Title: UL13 (Uncharacterized protein UL13), Human cytomegalovirus

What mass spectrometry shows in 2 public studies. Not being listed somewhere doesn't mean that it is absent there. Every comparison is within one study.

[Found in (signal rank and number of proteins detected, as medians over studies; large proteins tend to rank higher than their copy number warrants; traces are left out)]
  HFFF-TERT fibroblasts (Homo sapiens with Human betaherpesvirus 5) — rank 2000 of 7800 (1 study)
  fibroblasts (Homo sapiens with Human betaherpesvirus 5) — rank 4000 of 6900 (1 study)
  HFFF2 cells (Homo sapiens with Human betaherpesvirus 5) — rank 4400 of 6800 (1 study)